Octadecanamide

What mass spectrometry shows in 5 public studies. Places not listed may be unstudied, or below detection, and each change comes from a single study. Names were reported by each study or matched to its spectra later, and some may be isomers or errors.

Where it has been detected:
* blood serum (Homo sapiens) | 2 studies
* liver (Macaca fascicularis) | 1 study
* blood serum (Macaca fascicularis) | 1 study
* hepatic portal vein serum (Macaca fascicularis) | 1 study
* cultured cells (Trypanosoma brucei brucei) | 1 study

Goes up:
* cultured bloodstream-form Trypanosoma brucei brucei strain 427 cells; MMV689028 (0.5 µM, 5 h) vs DMSO: 3.1-fold (n=4)
* cultured bloodstream-form Trypanosoma brucei brucei strain 427 cells; MIPS15 (1 µM, 5 h) vs DMSO: 1.8-fold (n=4)